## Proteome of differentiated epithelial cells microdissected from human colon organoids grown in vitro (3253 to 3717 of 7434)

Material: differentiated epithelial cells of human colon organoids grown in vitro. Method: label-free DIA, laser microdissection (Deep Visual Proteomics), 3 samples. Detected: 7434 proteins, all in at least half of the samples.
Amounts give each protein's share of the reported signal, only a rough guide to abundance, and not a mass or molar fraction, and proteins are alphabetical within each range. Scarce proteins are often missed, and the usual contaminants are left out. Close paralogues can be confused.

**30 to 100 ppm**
Gene,Description
A2ML1,Alpha-2-macroglobulin-like protein 1
ABAT,"4-aminobutyrate aminotransferase, mitochondrial"
ABCF2,ATP-binding cassette sub-family F member 2
ABCF3,ATP-binding cassette sub-family F member 3
ACOX2,Peroxisomal acyl-coenzyme A oxidase 2
ALG2,"Alpha-1,3/1,6-mannosyltransferase ALG2"
ALG9,"Alpha-1,2-mannosyltransferase ALG9"
AMACR,Alpha-methylacyl-CoA racemase
ANK3,Ankyrin-3
AOC3,Amine oxidase [copper-containing] 3
APOOL,MICOS complex subunit MIC27
ATP2B4,Plasma membrane calcium-transporting ATPase 4
BAG5,BAG family molecular chaperone regulator 5
BID,BH3-interacting domain death agonist
BYSL,Bystin
C2orf72,Uncharacterized protein C2orf72
CCDC150,Coiled-coil domain-containing protein 150
CCDC22,Coiled-coil domain-containing protein 22
CEMIP,Cell migration-inducing and hyaluronan-binding protein
CHD2,Chromodomain-helicase-DNA-binding protein 2
CHRAC1,Chromatin accessibility complex protein 1
CLN6,Ceroid-lipofuscinosis neuronal protein 6
CLPTM1L,Lipid scramblase CLPTM1L
CNOT6L,CCR4-NOT transcription complex subunit 6-like
COMMD6,COMM domain-containing protein 6
COPS7A,COP9 signalosome complex subunit 7a
COQ5,"2-methoxy-6-polyprenyl-1,4-benzoquinol methylase, mitochondrial"
CTBS,Di-N-acetylchitobiase
CTSZ,Cathepsin Z
CUL2,Cullin-2
CWC15,Spliceosome-associated protein CWC15 homolog
CXorf38,Uncharacterized protein CXorf38
DCAF7,DDB1- and CUL4-associated factor 7
DCP1A,mRNA-decapping enzyme 1A
DDC,Aromatic-L-amino-acid decarboxylase
DHRS11,Dehydrogenase/reductase SDR family member 11
DHX16,Pre-mRNA-splicing factor ATP-dependent RNA helicase DHX16
DNAJB6,DnaJ homolog subfamily B member 6
DNAJC17,DnaJ homolog subfamily C member 17
DOCK5,Dedicator of cytokinesis protein 5
EFNA1,Ephrin-A1
ELF3,ETS-related transcription factor Elf-3
EMG1,Ribosomal RNA small subunit methyltransferase NEP1
EPS8L1,Epidermal growth factor receptor kinase substrate 8-like protein 1
ERGIC3,Endoplasmic reticulum-Golgi intermediate compartment protein 3
FAF1,FAS-associated factor 1
FBXL12,F-box/LRR-repeat protein 12
FGD4,"FYVE, RhoGEF and PH domain-containing protein 4"
FKBP11,Peptidyl-prolyl cis-trans isomerase FKBP11
FNTA,Protein farnesyltransferase/geranylgeranyltransferase type-1 subunit alpha
GAA,Lysosomal alpha-glucosidase
GBP6,Guanylate-binding protein 6
GEMIN2,Gem-associated protein 2
GLRX5,"Glutaredoxin-related protein 5, mitochondrial"
GOSR1,Golgi SNAP receptor complex member 1
GOSR2,Golgi SNAP receptor complex member 2
GSDMA,Gasdermin-A
HAAO,"3-hydroxyanthranilate 3,4-dioxygenase"
HSPBP1,Hsp70-binding protein 1
IHH,Indian hedgehog protein
IMPDH1,Inosine-5'-monophosphate dehydrogenase 1
ITGB5,Integrin beta-5
ITSN1,Intersectin-1
KLK1,Kallikrein-1
LDHD,"Probable D-lactate dehydrogenase, mitochondrial"
LIG3,DNA ligase 3
LSM1,U6 snRNA-associated Sm-like protein LSm1
LXN,Latexin
MAP2K4,Dual specificity mitogen-activated protein kinase kinase 4
MAP2K6,Dual specificity mitogen-activated protein kinase kinase 6
MED13L,Mediator of RNA polymerase II transcription subunit 13-like
METAP2,Methionine aminopeptidase 2
MLH1,DNA mismatch repair protein Mlh1
MPHOSPH10,U3 small nucleolar ribonucleoprotein protein MPP10
MYD88,Myeloid differentiation primary response protein MyD88
NACC1,Nucleus accumbens-associated protein 1
NCK1,SH2/SH3 adapter protein NCK1
NCOA5,Nuclear receptor coactivator 5
NDNF,Protein NDNF
NIF3L1,NIF3-like protein 1
NKRF,NF-kappa-B-repressing factor
NME3,Nucleoside diphosphate kinase 3
NOC2L,Nucleolar complex protein 2 homolog
NOG,Noggin
NOL3,Nucleolar protein 3
NT5DC3,5'-nucleotidase domain-containing protein 3
NUFIP2,FMR1-interacting protein NUFIP2
NUP188,Nucleoporin NUP188
NUP210,Nuclear pore membrane glycoprotein 210
OAS3,2'-5'-oligoadenylate synthase 3
OBSCN,Obscurin
OSGEP,tRNA N6-adenosine threonylcarbamoyltransferase
PAG1,Phosphoprotein associated with glycosphingolipid-enriched microdomains 1
PLEKHS1,Pleckstrin homology domain-containing family S member 1
POLD2,DNA polymerase delta subunit 2
PRKAR1A,cAMP-dependent protein kinase type I-alpha regulatory subunit
PRPSAP1,Phosphoribosyl pyrophosphate synthase-associated protein 1
PRSS8,Prostasin
PSME3IP1,PSME3-interacting protein
PTPRJ,Receptor-type tyrosine-protein phosphatase eta
PWP2,Periodic tryptophan protein 2 homolog
RAB27B,Ras-related protein Rab-27B
RAB3D,Ras-related protein Rab-3D
RABEP2,Rab GTPase-binding effector protein 2
RALGAPA2,Ral GTPase-activating protein subunit alpha-2
RBM26,RNA-binding protein 26
RBM33,RNA-binding protein 33
RECQL,ATP-dependent DNA helicase Q1
RIC8A,Chaperone Ric-8A
RNASEH2C,Ribonuclease H2 subunit C
RPAP3,RNA polymerase II-associated protein 3
S100A2,Protein S100-A2
SCAMP3,Secretory carrier-associated membrane protein 3
SCYL2,SCY1-like protein 2
SELENOF,Selenoprotein F
SEPTIN10,Septin-10
SERPINE2,Glia-derived nexin
SLC25A11,Mitochondrial 2-oxoglutarate/malate carrier protein
SLC25A22,Mitochondrial glutamate carrier 1
SLC30A9,"Proton-coupled zinc antiporter SLC30A9, mitochondrial"
SMARCA4,SWI/SNF-related matrix-associated actin-dependent regulator of chromatin subfamily A member 4
SNTB2,Beta-2-syntrophin
STAM2,Signal transducing adapter molecule 2
STX18,Syntaxin-18
TBC1D10C,Carabin
TBC1D23,TBC1 domain family member 23
TMA16,Translation machinery-associated protein 16
TMC4,Voltage-gated chloride channel TMC4
TMEM165,Putative divalent cation/proton antiporter TMEM165
TMEM63B,Mechanosensitive cation channel TMEM63B
TRAM1,Translocating chain-associated membrane protein 1
TRAPPC5,Trafficking protein particle complex subunit 5
TRIR,Telomerase RNA component interacting RNase
TSR1,Pre-rRNA-processing protein TSR1 homolog
UBAP2,Ubiquitin-associated protein 2
UBR2,E3 ubiquitin-protein ligase UBR2
UBXN6,UBX domain-containing protein 6
UGT2B17,UDP-glucuronosyltransferase 2B17
UQCC3,Ubiquinol-cytochrome-c reductase complex assembly factor 3
USP47,Ubiquitin carboxyl-terminal hydrolase 47
UTP14A,U3 small nucleolar RNA-associated protein 14 homolog A
VPS18,Vacuolar protein sorting-associated protein 18 homolog
VPS33A,Vacuolar protein sorting-associated protein 33A
WDR48,WD repeat-containing protein 48
XAB2,Pre-mRNA-splicing factor SYF1
YAP1,Transcriptional coactivator YAP1
YBX3,Y-box-binding protein 3
ZC3H13,Zinc finger CCCH domain-containing protein 13

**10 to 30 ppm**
Gene,Protein
AASDHPPT,L-aminoadipate-semialdehyde dehydrogenase-phosphopantetheinyl transferase
ABCB1,ATP-dependent translocase ABCB1
ABCB10,"ATP-binding cassette sub-family B member 10, mitochondrial"
ABCB6,ATP-binding cassette sub-family B member 6
ABCB9,ABC-type oligopeptide transporter ABCB9
ABHD16A,Phosphatidylserine lipase ABHD16A
ABT1,Activator of basal transcription 1
ACAD8,"Isobutyryl-CoA dehydrogenase, mitochondrial"
ACOX3,Peroxisomal acyl-coenzyme A oxidase 3
ADAP1,Arf-GAP with dual PH domain-containing protein 1
ADH6,Alcohol dehydrogenase 6
AFTPH,Aftiphilin
AGO2,Protein argonaute-2
AHNAK2,Protein AHNAK2
AK6,Adenylate kinase isoenzyme 6
AKAP13,A-kinase anchor protein 13
AKT1S1,Proline-rich AKT1 substrate 1
ALDH3A1,"Aldehyde dehydrogenase, dimeric NADP-preferring"
ALDH5A1,"Succinate-semialdehyde dehydrogenase, mitochondrial"
ALG13,UDP-N-acetylglucosamine transferase subunit ALG13
ALPK1,Alpha-protein kinase 1
ARHGAP35,Rho GTPase-activating protein 35
ARHGEF12,Rho guanine nucleotide exchange factor 12
ARHGEF5,Rho guanine nucleotide exchange factor 5
ARHGEF6,Rho guanine nucleotide exchange factor 6
ARL8A,ADP-ribosylation factor-like protein 8A
ATG16L1,Autophagy-related protein 16-1
ATG9A,Autophagy-related protein 9A
ATP2C1,Calcium-transporting ATPase type 2C member 1
ATP6V0D2,V-type proton ATPase subunit d 2
ATP6V1D,V-type proton ATPase subunit D
ATP9A,Probable phospholipid-transporting ATPase IIA
ATPAF1,ATP synthase mitochondrial F1 complex assembly factor 1
ATXN3,Ataxin-3
B3GALT5,"Beta-1,3-galactosyltransferase 5"
B4GALT3,"Beta-1,4-galactosyltransferase 3"
BAG3,BAG family molecular chaperone regulator 3
BGN,Biglycan
BLOC1S2,Biogenesis of lysosome-related organelles complex 1 subunit 2
BMS1,Ribosome biogenesis protein BMS1 homolog
BRD4,Bromodomain-containing protein 4
BSPRY,B box and SPRY domain-containing protein
BUD23,18S rRNA (guanine-N(7))-methyltransferase
CADPS,Calcium-dependent secretion activator 1
CAMK1,Calcium/calmodulin-dependent protein kinase type 1
CCDC86,Coiled-coil domain-containing protein 86
CCDC9,Coiled-coil domain-containing protein 9
CD2BP2,CD2 antigen cytoplasmic tail-binding protein 2
CDA,Cytidine deaminase
CDC40,Pre-mRNA-processing factor 17
CDC42BPG,Serine/threonine-protein kinase MRCK gamma
CDIPT,CDP-diacylglycerol--inositol 3-phosphatidyltransferase
CEBPZ,CCAAT/enhancer-binding protein zeta
CELF2,CUGBP Elav-like family member 2
CENPV,Centromere protein V
CIAO2B,Cytosolic iron-sulfur assembly component 2B
CKM,Creatine kinase M-type
CLASP1,CLIP-associating protein 1
CLCC1,Chloride channel CLIC-like protein 1
CLIC6,Chloride intracellular channel protein 6
CLPTM1,Putative lipid scramblase CLPTM1
CLU,Clusterin
CLYBL,"Citramalyl-CoA lyase, mitochondrial"
CNPY3,Protein canopy homolog 3
COA4,"Cytochrome c oxidase assembly factor 4 homolog, mitochondrial"
COMMD2,COMM domain-containing protein 2
CPSF3,Cleavage and polyadenylation specificity factor subunit 3
CSNK1G3,Casein kinase I isoform gamma-3
CST2,Cystatin-SA
CST4,Cystatin-S
CTCF,Transcriptional repressor CTCF
CUX1,Protein CASP
CYTH1,Cytohesin-1
DDX20,Probable ATP-dependent RNA helicase DDX20
DDX24,ATP-dependent RNA helicase DDX24
DDX41,Probable ATP-dependent RNA helicase DDX41
DDX52,Probable ATP-dependent RNA helicase DDX52
DENND1A,DENN domain-containing protein 1A
DENND2D,DENN domain-containing protein 2D
DERPC,Decreased expression in renal and prostate cancer protein
DHFR,Dihydrofolate reductase
DHRS7B,Dehydrogenase/reductase SDR family member 7B
DHX30,ATP-dependent RNA helicase DHX30
DNMT1,DNA (cytosine-5)-methyltransferase 1
DST,Dystonin
EHBP1L1,EH domain-binding protein 1-like protein 1
EHMT2,Histone-lysine N-methyltransferase EHMT2
EI24,Etoposide-induced protein 2.4 homolog
ELAPOR1,Endosome/lysosome-associated apoptosis and autophagy regulator 1
ELF1,ETS-related transcription factor Elf-1
EMC7,Endoplasmic reticulum membrane protein complex subunit 7
ERGIC2,Endoplasmic reticulum-Golgi intermediate compartment protein 2
ESS2,Splicing factor ESS-2 homolog
FAH,Fumarylacetoacetase
FAM13A,Protein FAM13A
FAM177A1,Protein FAM177A1
FAM234A,Protein FAM234A
FAT1,Protocadherin Fat 1
FBLN1,Fibulin-1
FERMT3,Fermitin family homolog 3
FKBP5,Peptidyl-prolyl cis-trans isomerase FKBP5
FLAD1,FAD synthase
FN3K,Fructosamine-3-kinase
FUCA1,Tissue alpha-L-fucosidase
FXR2,RNA-binding protein FXR2
FYCO1,FYVE and coiled-coil domain-containing protein 1
GBA2,Non-lysosomal glucosylceramidase
GBP1,Guanylate-binding protein 1
GDA,Guanine deaminase
GEMIN8,Gem-associated protein 8
GOLGA7,Golgin subfamily A member 7
GPR39,G-protein coupled receptor 39
GTF3C2,General transcription factor 3C polypeptide 2
GUF1,"Translation factor GUF1, mitochondrial"
H2AC25/H2AC6,Histone H2A type 3
HDAC6,Protein deacetylase HDAC6
HEATR1,HEAT repeat-containing protein 1
HEXIM1,Protein HEXIM1
HMGN5,High mobility group nucleosome-binding domain-containing protein 5
HOOK2,Protein Hook homolog 2
HS1BP3,HCLS1-binding protein 3
HS2ST1,Heparan sulfate 2-O-sulfotransferase 1
ICA1,Islet cell autoantigen 1
IGSF8,Immunoglobulin superfamily member 8
IL18,Interleukin-18
INPPL1,"Phosphatidylinositol 3,4,5-trisphosphate 5-phosphatase 2"
INTS1,Integrator complex subunit 1
INTS11,Integrator complex subunit 11
INTS3,Integrator complex subunit 3
INTS6,Integrator complex subunit 6
INTS6L,Integrator complex subunit 6-like
IRF3,Interferon regulatory factor 3
ITCH,E3 ubiquitin-protein ligase Itchy homolog
ITGA7,Integrin alpha-7
KALRN,Kalirin
KIFBP,KIF-binding protein
LAMA5,Laminin subunit alpha-5
LANCL2,LanC-like protein 2
LAS1L,Ribosomal biogenesis protein LAS1L
LGALS8,Galectin-8
LPCAT3,Lysophospholipid acyltransferase 5
LPIN1,Phosphatidate phosphatase LPIN1
MAD1L1,Mitotic spindle assembly checkpoint protein MAD1
MAGED2,Melanoma-associated antigen D2
MARS2,"Methionine--tRNA ligase, mitochondrial"
MBP,Myelin basic protein
MGAT2,"Alpha-1,6-mannosyl-glycoprotein 2-beta-N-acetylglucosaminyltransferase"
MGAT4B,"Alpha-1,3-mannosyl-glycoprotein 4-beta-N-acetylglucosaminyltransferase B"
MGLL,Monoglyceride lipase
MICU1,"Calcium uptake protein 1, mitochondrial"
MLF2,Myeloid leukemia factor 2
MMP15,Matrix metalloproteinase-15
MRPL14,Large ribosomal subunit protein uL14m
MRPL2,Large ribosomal subunit protein uL2m
MRPL57,Large ribosomal subunit protein mL63
MRPS12,Small ribosomal subunit protein uS12m
MT-CYB,Cytochrome b
MT-ND1,NADH-ubiquinone oxidoreductase chain 1
MTARC2,Mitochondrial amidoxime reducing component 2
MTIF2,"Translation initiation factor IF-2, mitochondrial"
MTX1,Metaxin-1
MYADM,Myeloid-associated differentiation marker
MYO5C,Unconventional myosin-Vc
NBAS,NBAS subunit of NRZ tethering complex
NBN,Nibrin
NDUFA3,NADH dehydrogenase [ubiquinone] 1 alpha subcomplex subunit 3
NDUFAF4,NADH dehydrogenase [ubiquinone] 1 alpha subcomplex assembly factor 4
NECAP1,Adaptin ear-binding coat-associated protein 1
NEK9,Serine/threonine-protein kinase Nek9
NELFCD,Negative elongation factor C/D
NENF,Neudesin
NHERF2,Na(+)/H(+) exchange regulatory cofactor NHE-RF2
NIFK,MKI67 FHA domain-interacting nucleolar phosphoprotein
NOS3,Nitric oxide synthase 3
NPC1,NPC intracellular cholesterol transporter 1
NPC2,NPC intracellular cholesterol transporter 2
NRM,Nurim
NUDCD3,NudC domain-containing protein 3
OAS1,2'-5'-oligoadenylate synthase 1
ODR4,Protein odr-4 homolog
OSBPL9,Oxysterol-binding protein-related protein 9
OTC,"Ornithine transcarbamylase, mitochondrial"
PAM,Peptidyl-glycine alpha-amidating monooxygenase
PARN,Poly(A)-specific ribonuclease PARN
PBXIP1,Pre-B-cell leukemia transcription factor-interacting protein 1
PCIF1,mRNA (2'-O-methyladenosine-N(6)-)-methyltransferase
PDF,"Peptide deformylase, mitochondrial"
PDP2,"[Pyruvate dehydrogenase [acetyl-transferring]]-phosphatase 2, mitochondrial"
PDSS2,All trans-polyprenyl-diphosphate synthase PDSS2
PELP1,"Proline-, glutamic acid- and leucine-rich protein 1"
PEX19,Peroxisomal biogenesis factor 19
PHAX,Phosphorylated adapter RNA export protein
PHKA2,"Phosphorylase b kinase regulatory subunit alpha, liver isoform"
PHKG2,"Phosphorylase b kinase gamma catalytic chain, liver/testis isoform"
PIN4,Peptidyl-prolyl cis-trans isomerase NIMA-interacting 4
PKP4,Plakophilin-4
PLCD1,"1-phosphatidylinositol 4,5-bisphosphate phosphodiesterase delta-1"
PLEKHA5,Pleckstrin homology domain-containing family A member 5
PNPLA6,Patatin-like phospholipase domain-containing protein 6
PPM1B,Protein phosphatase 1B
PPP1R11,E3 ubiquitin-protein ligase PPP1R11
PRKRA,Interferon-inducible double-stranded RNA-dependent protein kinase activator A
PRR15L,Proline-rich protein 15-like protein
PRX,Periaxin
PTER,N-acetyltaurine hydrolase
PUM3,Pumilio homolog 3
PURA,Transcriptional activator protein Pur-alpha
PURB,Transcriptional regulator protein Pur-beta
PWP1,Periodic tryptophan protein 1 homolog
PXMP2,Peroxisomal membrane protein 2
PYCR3,Pyrroline-5-carboxylate reductase 3
QNG1,Queuosine 5'-phosphate N-glycosylase/hydrolase
RAB20,Ras-related protein Rab-20
RAB4B,Ras-related protein Rab-4B
RABL3,Rab-like protein 3
RALBP1,RalA-binding protein 1
RAMAC,RNA guanine-N7 methyltransferase activating subunit
RASAL1,RasGAP-activating-like protein 1
RBM27,RNA-binding protein 27
RBM7,RNA-binding protein 7
RCC1L,RCC1-like G exchanging factor-like protein
RCOR1,REST corepressor 1
RFC2,Replication factor C subunit 2
RIN2,Ras and Rab interactor 2
RIPK1,Receptor-interacting serine/threonine-protein kinase 1
RNASET2,Ribonuclease T2
RNF126,E3 ubiquitin-protein ligase RNF126
RNF220,E3 ubiquitin-protein ligase RNF220
RO60,RNA-binding protein RO60
RRAS2,Ras-related protein R-Ras2
RRM1,Ribonucleoside-diphosphate reductase large subunit
RRP8,Ribosomal RNA-processing protein 8
RSRC2,Arginine/serine-rich coiled-coil protein 2
S100A8,Protein S100-A8
SAP30BP,SAP30-binding protein
SCRN2,Secernin-2
SDHAF2,"Succinate dehydrogenase assembly factor 2, mitochondrial"
SEC61G,Protein transport protein Sec61 subunit gamma
SEC62,Translocation protein SEC62
SELENOI,Ethanolaminephosphotransferase 1
SERPINA12,Serpin A12
SFXN4,Sideroflexin-4
SGSM3,Small G protein signaling modulator 3
SGTA,Small glutamine-rich tetratricopeptide repeat-containing protein alpha
SH2D4A,SH2 domain-containing protein 4A
SH3D19,SH3 domain-containing protein 19
SH3YL1,SH3 domain-containing YSC84-like protein 1
SHPK,Sedoheptulokinase
SIGIRR,Single Ig IL-1-related receptor
SLC39A11,Zinc transporter ZIP11
SMAD2,Mothers against decapentaplegic homolog 2
SNIP1,Smad nuclear-interacting protein 1
SOD3,Extracellular superoxide dismutase [Cu-Zn]
SRP19,Signal recognition particle 19 kDa protein
STK38,Serine/threonine-protein kinase 38
STK4,Serine/threonine-protein kinase 4
STX10,Syntaxin-10
SVIL,Supervillin
SYNRG,Synergin gamma
SZRD1,SUZ RNA-binding domain-containing
TANK,TRAF family member-associated NF-kappa-B activator
TBC1D10A,TBC1 domain family member 10A
TBX3,T-box transcription factor TBX3
TCF20,Transcription factor 20
TERF2IP,Telomeric repeat-binding factor 2-interacting protein 1
TFCP2,Alpha-globin transcription factor CP2
TGM2,Protein-glutamine gamma-glutamyltransferase 2
TLE3,Transducin-like enhancer protein 3
TMED3,Transmembrane emp24 domain-containing protein 3
TMEM147,BOS complex subunit TMEM147
TMEM245,Transmembrane protein 245
TMEM63A,Mechanosensitive cation channel TMEM63A
TMLHE,"Trimethyllysine dioxygenase, mitochondrial"
TMT1A,Thiol S-methyltransferase TMT1A
TNIK,TRAF2 and NCK-interacting protein kinase
TNS1,Tensin-1
TOM1L1,TOM1-like protein 1
TOP2A,DNA topoisomerase 2-alpha
TPD52L1,Tumor protein D53
TRAPPC8,Trafficking protein particle complex subunit 8
TRIM56,E3 ubiquitin-protein ligase TRIM56
TRIP11,Thyroid receptor-interacting protein 11
TRIP13,Pachytene checkpoint protein 2 homolog
TRIP4,Activating signal cointegrator 1
TRNT1,"CCA tRNA nucleotidyltransferase 1, mitochondrial"
TSNAX,Translin-associated protein X
TXNRD2,"Thioredoxin reductase 2, mitochondrial"
UBE2G2,Ubiquitin-conjugating enzyme E2 G2
UBE2Z,Ubiquitin-conjugating enzyme E2 Z
UBP1,Upstream-binding protein 1
UBXN7,UBX domain-containing protein 7
UPF2,Regulator of nonsense transcripts 2
URI1,Unconventional prefoldin RPB5 interactor 1
USE1,Vesicle transport protein USE1
USP6NL,USP6 N-terminal-like protein
UTP18,U3 small nucleolar RNA-associated protein 18 homolog
UTRN,Utrophin
VCPIP1,Deubiquitinating protein VCPIP1
VIM,Vimentin
VMA12,Vacuolar ATPase assembly protein VMA12
VPS16,Vacuolar protein sorting-associated protein 16 homolog
VPS26B,Vacuolar protein sorting-associated protein 26B
VPS52,Vacuolar protein sorting-associated protein 52 homolog
VPS53,Vacuolar protein sorting-associated protein 53 homolog
VWF,von Willebrand factor
WASHC4,WASH complex subunit 4
WDR13,WD repeat-containing protein 13
WDR44,WD repeat-containing protein 44
WDR81,WD repeat-containing protein 81
WNK1,Serine/threonine-protein kinase WNK1
XDH,Xanthine dehydrogenase/oxidase
XRCC1,DNA repair protein XRCC1
YIPF4,Protein YIPF4
YTHDC1,YTH domain-containing protein 1
YTHDF2,YTH domain-containing family protein 2
ZDHHC20,Palmitoyltransferase ZDHHC20
ZNF703,Zinc finger protein 703